Title: Glycitin

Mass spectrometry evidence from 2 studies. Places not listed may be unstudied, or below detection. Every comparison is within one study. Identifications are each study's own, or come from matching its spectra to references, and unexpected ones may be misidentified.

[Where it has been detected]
edible part (Glycine max); 1 study
cecal contents (Mus musculus); 1 study
cecal contents (Mus musculus with Clostridioides difficile); 1 study